Primary metabolites in human cerebrospinal fluid from adults without neurological disease

Cerebrospinal fluid was taken by lumbar puncture from adults with no neurological disease and stored frozen in biobanks. These donors were the healthy comparison group in a study of myalgic encephalomyelitis/chronic fatigue syndrome and multiple sclerosis. Small polar metabolites such as sugars, organic acids, amino acids and free fatty acids were measured by gas chromatography–time-of-flight mass spectrometry after chemical derivatization.

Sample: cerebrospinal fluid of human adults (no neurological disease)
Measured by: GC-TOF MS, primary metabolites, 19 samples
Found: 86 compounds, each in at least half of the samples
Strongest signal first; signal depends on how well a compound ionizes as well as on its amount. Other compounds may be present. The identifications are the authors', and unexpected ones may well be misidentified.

1. Urea
2. Stearic acid
3. Glucose
4. Pyroglutamic acid
5. myo-Inositol
6. Citric acid
7. Palmitic acid
8. Lactic acid
9. Glycerol
10. Mannose
11. Lyxitol
12. 2-Hydroxybutyric acid
13. Glutamine
14. Erythritol
15. Sorbitol
16. Alanine
17. Threonic acid
18. Pelargonic acid
19. Benzoic acid
20. Glyceric acid
21. Ethanolamine
22. Isothreonic acid
23. Phosphate
24. Valine
25. 4-Hydroxybutyric acid
26. Lysine
27. Tyrosine
28. beta-Alanine
29. Lauric acid
30. Pentadecanoic acid
31. Ribonic acid
32. 2-Hydroxyvaleric acid
33. Xylose
34. Heptadecanoic acid
35. Hexitol
36. Ribitol
37. 2-Aminobutyric acid
38. Arachidic acid
39. Leucine
40. 3-Hydroxybutyric acid
41. Myristic acid
42. Caprylic acid
43. Serine
44. Ornithine
45. Pseudouridine
46. Threitol
47. Glycolic acid
48. Isocitric acid
49. Isoleucine
50. 3-Hydroxypropionic acid
51. 2-Pyrrolidinone
52. Glycine
53. Threonine
54. Uric acid
55. Phenylalanine
56. Shikimic acid
57. Isobutene glycol
58. Deoxypentitol
59. Hexuronic acid
60. Citramalic acid
61. Dodecanol
62. Xylitol
63. Glycerol 3-galactoside
64. Ribose
65. Capric acid
66. 2-Deoxyerythritol
67. Tryptophan
68. Oleic acid
69. Xylulose
70. Gluconic acid
71. Sucrose
72. 3-Aminoisobutyric acid
73. Octadecanol
74. Succinic acid
75. N-Acetylmannosamine
76. Squalene
77. Glycerol 3-phosphate
78. Phosphoethanolamine
79. Lignoceric acid
80. Fucose
81. Creatinine
82. Isoribose
83. 2-Deoxytetronic acid
84. Putrescine
85. Aspartic acid
86. MG 17:0

Urea, glucose, myo-inositol, citrate and lactate rank high, as expected for a fluid that largely mirrors blood solutes and supplies brain energy substrates. Pyroglutamic acid may be partly an artifact, because glutamine cyclizes to it during sample preparation. Free stearic and palmitic acid are common laboratory background in this kind of assay, so their high rank may overstate their true levels.